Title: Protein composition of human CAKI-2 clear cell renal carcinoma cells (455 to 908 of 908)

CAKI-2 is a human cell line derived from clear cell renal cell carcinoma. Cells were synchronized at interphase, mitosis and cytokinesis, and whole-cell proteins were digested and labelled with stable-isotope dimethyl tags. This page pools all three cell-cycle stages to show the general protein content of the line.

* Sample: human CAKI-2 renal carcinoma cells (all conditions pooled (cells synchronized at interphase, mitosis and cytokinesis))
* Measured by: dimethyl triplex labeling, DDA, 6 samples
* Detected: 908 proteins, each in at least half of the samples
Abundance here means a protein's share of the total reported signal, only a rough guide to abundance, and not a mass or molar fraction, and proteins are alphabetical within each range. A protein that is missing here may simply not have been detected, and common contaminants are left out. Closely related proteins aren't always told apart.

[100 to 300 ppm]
ACAT1; ACAT2; ACOT7; ACP1; AK4; ALDH2; ANXA6; ARCN1; ARPC2; ATP2A2; ATP5PO.
BAG2; BZW1; CAPRIN1; CFL2; CIAPIN1; CMBL; CMPK1; COMT; COPA; CORO1C; CPNE1.
CSTB; DBI; DCTN2; DCTPP1; DDX17; EDF1; EIF2S1; EIF2S2; EIF3A; EIF3D; EIF3I.
EIF4A3; EIF4B; EIF4E; EIF4G1; ELOC; ETFA; ETFB; EWSR1; FKBP1A; GARS1; GBE1.
GLOD4; GMPS; GSPT1/GSPT2; H1-5; H2AZ2/H2AZ1; HDGF; HK1; HMGA2; HNRNPDL; HPRT1; IDH2.
IPO7; KIF5B; LAMP1; LGALS3; LSM8; MAT2B; MYDGF; NACA; NCEH1; NPEPPS; PAFAH1B1.
PARP1; PCNP; PLS3; PSMB2; PSMC6; PSMD11; PSMD2; PSMD4; PSME2; PSME3; RALY.
RAP1B/RAP1BL/RAP1A; RBBP7; RIDA; RPL18A; RPL26/RPL26L1; RPL35A; RPL36; RPS15A; RPS19; SAFB/SAFB2; SERBP1.
SF3B2; SHMT1; SKP1; SNRPD1; SNRPD3; SPP1; SPTBN4; SRP9; SSR4; STRAP; SUMO1.
TK1; TLN1; TMPO; TSN; TUBB3; TXNDC17; UBE2D3/UBE2D2/UBE2D4/…; VAPA; VAT1; WARS1.

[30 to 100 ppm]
ABCE1; ACAA2; ACADVL; ACO2; ACTL6A; ADSL; ADSS2; AIMP2; AKAP12; ANXA11; AP2A1; ARL3; ATP1A1; ATP5IF1; BAX; BLVRA; BTF3; BUB3; CA12.
CA8; CAPN2; CAPNS1; CD2AP; CDC37; CDK1; CDV3; CHCHD3; CKAP4; CNBP; CNDP2; CNN2; COPB1; COPB2; COPG1; COPZ1; CORO1B; COX5B; COX6B1.
CSNK2A1/CSNK2A3; CSRP1; CTSC; DAZAP1; DDB1; DDOST; DDX6; DECR1; DHX15; DLD; DNAJB1; DNM2; DSN1; DYNC1I2; DYNLRB1/DYNLRB2; EFTUD2; EHD1; EIF1/EIF1B; EIF3C/EIF3CL.
EIF3E; EIF3F; EIF3J; EIF3K; EIF3L; EIF5; EIF5B; ELAVL1; EML4; EPB41L2; EPS8L2; ERH; ERO1A; ESYT1; ETHE1; DUF3456 domain-containing protein (F8W031); FBL; FDPS; FH.
FHL1; FKBP10; FXR1; G3BP1; G3BP2; GALM; GGT2P/GGT1/GGT3P/…; GLRX3; GNAI2/GNAI3/GNAI1; GNB1; GNPDA1; GNS; GOT2; HAGH; HARS1/HARS2; HNRNPR; HSD17B10; HSD17B4; HYOU1.
IDI1; IGFBP7; IL18; ILK; IMMT; IMPA1; IPO5; ITGA3; KHSRP; LAP3; LMNB2; LRPPRC; LSM2; LUC7L2/LUC7L; LYPLA1; M6PR; MANF; MCM2; MCM4.
MCM5; ME1; MGST1; MRPL12; MTPN; MYO15A; NAA25; NDRG1; NMT1; NOLC1; NUDT21; NUTF2; OTUB1; P4HA1; PAFAH1B2; PAFAH1B3; PAPSS2; PAWR; PDAP1.
PDCD5; PDCD6; PDCD6IP; PDLIM1; PDLIM5; PFDN2; PFDN5; PFKL; PGM1; PPA1; PPM1G; PPME1; PPP1CA/PPP1CC; PPP2CA/PPP2CB; PPP5C; PRMT1; PRPF19; PRPS1/PRPS2/PRPS1L1; PSAT1.
PSMB8; PSMC1; PSMD1; PSMD13; PSMD7; PSMD9; PUF60; PYCARD; QARS1; QPRT; RAB11A/RAB11B; RAB21; RAB5C; RAC1/RAC3/RAC2; RANGAP1; RCC1; RHOA/RHOC; RNPEP; RPN1.
RPS27/RPS27L; RTRAF; RUVBL2; S100A13; SAE1; SARNP; SDCBP; SEPTIN10; SF3A1; SF3A3; SF3B1; SF3B3; SLC1A5; SLC25A6/SLC25A4; SLC7A5; SLIRP; SNRPD2; SNRPG/SNRPGP15; SNU13.
SRRM2; SSRP1; STMN1; SUCLG1; SUGT1; SULT1A1/SULT1A2/SULT1A3/…; SUPT16H; TAF15; TARDBP; TBCA; TCEA1; TFG; THAP5; TRA2B; TRAP1; TRIM25; TTC1; TUBA4A; TXNDC12.
UBE2I; UBE2K; UBE2M; UBE2N/UBE2NL; UBE2S; VASP; XPO1; XPOT; XRN2; YARS1.

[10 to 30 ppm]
ACSL1; ACTR1A/ACTR1B; ADRM1; AGFG1; AK2; AKR1A1; ANP32B; AP2M1; ATP5F1C; ATXN10; ATXN2L; B2M.
BCAT2; BID; CAST; CAT; CBX5; CCAR2; CNN3; COLGALT1; CPSF6; CYB5R3; CYCS; CYFIP1/CYFIP2.
DBN1; DCTD; DCTN1; DDX21/DDX50; DEK; DLST; DNAJA1; DPY30; DTYMK; EEF1E1; EFHD2; ETF1.
FARSB; FN3KRP; GCN1; GSTO1; HADHB; HDLBP; HEXIM1; HMGCS1; HNRNPH3; HSPA2; IARS1; IGF2BP3.
ILF2; ILF3; ITGB3; KPNA4; LACTB2; LGALS3BP; LIMS3/LIMS4; LTA4H; MAP2; MAP4; METAP1; MGMT.
NAA50; NARS1; NIT2; NT5DC1; NUDCD2; PABPN1; PBK; PDLIM7; PGP; PHGDH; PITPNB; POLR2H.
POR; PPP1R12A; PRKDC; PSMD14; PYGL; RAB18; RBM14; RBM39; RDH10; RECQL; RPE; SBDS.
SDHA; SEC23A; SEC62; SNRNP200; SPAG9; SPR; SRSF6/SRSF4; SUPT5H; TBL1XR1; TIMM50; TOP1; TUBB2A/TUBB2B.
TUBB4A; UBR4; UCHL5; UGP2; USO1; VPS29; ZC3H15.

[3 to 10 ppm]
BAG3; CCDC124; COPS4; EPB41L1; FAHD1; HMGB2; LIG1; MOB1B/MOB1A; PCK2; PSMD5.
S100A16; SAR1A/SAR1B; SEPTIN11/SEPTIN8; STOM; TOP2A.

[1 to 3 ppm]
ANLN; DUT; FAM50A/FAM50B; ISOC2; PDHB; PSMB5; PSMD3; SRC.